Effect of atovaquone on metabolites of Plasmodium falciparum Dd2 infected red blood cells

Magnetically enriched red blood cells infected with trophozoite-stage P. falciparum Dd2 were exposed for 2.5 hours to ten times the IC50 of atovaquone and compared with untreated cells. Atovaquone inhibits the mitochondrial cytochrome bc1 complex. This prevents ubiquinone regeneration for dihydroorotate dehydrogenase and so halts de novo pyrimidine synthesis.

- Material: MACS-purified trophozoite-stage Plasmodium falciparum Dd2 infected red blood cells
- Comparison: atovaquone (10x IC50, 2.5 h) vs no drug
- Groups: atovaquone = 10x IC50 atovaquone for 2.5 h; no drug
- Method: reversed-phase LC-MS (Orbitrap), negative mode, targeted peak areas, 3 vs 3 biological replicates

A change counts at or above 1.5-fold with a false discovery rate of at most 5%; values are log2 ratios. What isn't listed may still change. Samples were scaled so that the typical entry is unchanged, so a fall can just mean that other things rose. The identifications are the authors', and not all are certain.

Of 156 compounds tested, 7 were higher and 5 lower in “atovaquone” than in “no drug”.

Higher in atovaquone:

| compound | log2 ratio | same direction in |
| --- | --- | --- |
| Dihydroorotic acid | +5.7 | 3/3 |
| N-Carbamoylaspartic acid | +5.7 | 3/3 |
| Fumaric acid | +1.4 | 3/3 |
| Malic acid | +1.1 | 3/3 |
| Maleic acid | +1.1 | 3/3 |
| Erythrose 4-phosphate | +0.9 | 3/3 |
| 6-Phosphogluconic acid | +0.9 | 3/3 |

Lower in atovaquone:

| compound | log2 ratio | same direction in |
| --- | --- | --- |
| dUMP | -2.8 | 3/3 |
| Orotidine 5'-monophosphate | -1.7 | 3/3 |
| Aspartic acid | -1.0 | 3/3 |
| Citric acid or Isocitric acid | -0.7 | 3/3 |
| Xanthosine | -0.7 | 3/3 |

Dihydroorotate and N-carbamoyl-aspartate, both upstream of dihydroorotate dehydrogenase, rise about 50-fold. Orotidine 5'-monophosphate and dUMP further down the pathway fall. Fumarate and malate are also higher, and aspartate and citrate or isocitrate are lower.